VPS16, Vacuolar protein sorting-associated protein 16 in Saccharomyces cerevisiae

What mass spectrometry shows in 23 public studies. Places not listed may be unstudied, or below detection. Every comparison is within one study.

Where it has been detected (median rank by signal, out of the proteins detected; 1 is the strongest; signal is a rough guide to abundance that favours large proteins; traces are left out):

cultured cells: rank 2300 of 3800 (15 studies, middle half 1500 to 2500)

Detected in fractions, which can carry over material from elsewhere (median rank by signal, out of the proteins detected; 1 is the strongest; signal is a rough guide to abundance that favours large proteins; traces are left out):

cultured cells, 6,000 g pellet: rank 430 of 4000 (1 study)
cultured cells, vacuoles: rank 250 of 1200 (3 studies, 230 to 520)
cultured cells, 12,000 g pellet: rank 520 of 3600 (1 study)
cultured cells, 24,000 g pellet: rank 640 of 3400 (1 study)
cultured cells, 1,000 g pellet: rank 770 of 3900 (1 study)
cultured cells, vacuolar membrane: rank 710 of 2600 (1 study)
cultured cells, 3,000 g pellet: rank 940 of 3900 (1 study)
cultured cells, crude membranes: rank 1000 of 3500 (1 study)

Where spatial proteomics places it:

endosome: yeast cells
vacuole: yeast cells

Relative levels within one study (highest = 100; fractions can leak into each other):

fractions of cultured cells: carbonate-washed membranes 100, crude membranes 98, ER membranes, Rtn1 immunoisolation 95, whole 43
fractions of cultured cells: 6,000 g pellet 100, 12,000 g pellet 65, 1,000 g pellet 61, 3,000 g pellet 46, down to 78,000 g pellet 23

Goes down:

clarified lysate of Saccharomyces cerevisiae BY4742 cells from log-phase culture; desiccated and rehydrated soluble fraction vs total lysate: 1.8× (n=3)

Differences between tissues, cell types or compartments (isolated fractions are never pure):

Saccharomyces cerevisiae cells expressing Elo3 bait grown in SCD complete medium; Elo3-isolated ER membranes vs whole cell lysate: 1.8× higher (n=3)
Saccharomyces cerevisiae cells expressing Rtn1 bait grown in SCD complete medium; Rtn1-isolated ER membranes vs whole cell lysate: 1.8× higher (n=3)